**LOC_Os11g45050, NB-ARC domain containing protein, expressed in Oryza sativa [Q2QZS0]**

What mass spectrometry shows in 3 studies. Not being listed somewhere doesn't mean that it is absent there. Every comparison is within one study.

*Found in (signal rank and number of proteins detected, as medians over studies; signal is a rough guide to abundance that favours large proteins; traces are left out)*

• leaf (Oryza sativa with Magnaporthe oryzae): no. 790 of 2300 (1 study)
• leaf: no. 1200 of 4500 (2 studies, 790 to 1700)
• shoot (Oryza sativa with Rhizoctonia solani): no. 1700 of 4300 (1 study)
• shoot: no. 1800 of 4300 (1 study)

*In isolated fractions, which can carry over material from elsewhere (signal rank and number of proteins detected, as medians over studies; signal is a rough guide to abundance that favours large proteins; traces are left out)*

• shoot, extracellular vesicles: no. 520 of 3900 (1 study)
• shoot, extracellular vesicles (Oryza sativa with Rhizoctonia solani): no. 500 of 3300 (1 study)